# Danio rerio fga, Fibrinogen alpha chain

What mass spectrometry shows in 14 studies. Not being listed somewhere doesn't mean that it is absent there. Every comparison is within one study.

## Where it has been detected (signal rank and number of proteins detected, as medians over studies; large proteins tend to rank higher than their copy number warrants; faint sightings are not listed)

- atrium; #180 of 5300 (1 study)
- eye; #190 of 1700 (2 studies, 110 to 280)
- ventricle; #360 of 5000 (1 study)
- heart; #180 of 1200 (1 study)
- heart atrium; #150 of 830 (1 study)
- sperm; #390 of 4700 (1 study)
- heart ventricle; #140 of 440 (1 study)
- liver; #520 of 3000 (2 studies, 230 to 820)
- testis; #450 of 1100 (1 study)
- larval trunk; #1600 of 5700 (1 study)
- gastrointestinal tract; #990 of 1700 (1 study)
- embryo; #1800 of 3800 (1 study)

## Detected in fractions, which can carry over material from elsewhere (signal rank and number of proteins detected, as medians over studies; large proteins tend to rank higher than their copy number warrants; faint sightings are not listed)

- heart ventricle, decellularized extracellular matrix; #51 of 360 (1 study)
- heart ventricle, half-decellularized extracellular matrix; #62 of 370 (1 study)
- skeletal muscle, mitochondria; #320 of 1100 (1 study)

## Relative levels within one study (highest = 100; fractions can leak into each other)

- fractions of heart ventricle: decellularized extracellular matrix 100, half-decellularized extracellular matrix 51, whole 16

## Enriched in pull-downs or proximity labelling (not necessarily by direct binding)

- ventricles of adult zebrafish hearts; fully decellularized vs native whole ventricles: 4.5-fold (n=3)
- ventricles of adult zebrafish hearts; half-decellularized vs native whole ventricles: 3.3-fold (n=3)
- BONCAT (DBCO-agarose click) pull-downs from whole zebrafish larvae; AHA-labeled (12 h, day) vs unlabeled control: quantified only in AHA day (n=3)
- BONCAT (DBCO-agarose click) pull-downs from whole zebrafish larvae; AHA-labeled (12 h, night) vs unlabeled control: quantified only in AHA night (n=3)